== PP_1314 (Oxidoreductase, aldo/keto reductase family), Pseudomonas putida ==

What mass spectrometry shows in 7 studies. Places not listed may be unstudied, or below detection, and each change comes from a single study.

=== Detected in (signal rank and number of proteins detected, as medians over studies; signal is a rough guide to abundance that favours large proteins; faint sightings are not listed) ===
- cultured cells	#640 of 1800 (7 studies, 520 to 740)

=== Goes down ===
- high sugar mixture vs glucose minimal medium, evolved strain LSM1 [cells of engineered Pseudomonas putida KT2440 strains]: 1.7× (n=4)
- acetate-evolved clone vs parental strain, both grown in 100 mM acetate [genome-reduced Pseudomonas putida KT2440 SEM1.4 cells grown on acetate minimal medium]: 5.7× (n=4)
- gacA E197K and fabB L77P double mutant vs parental strain, both grown in 100 mM acetate [genome-reduced Pseudomonas putida KT2440 SEM1.4 cells grown on acetate minimal medium]: 4.9× (n=4)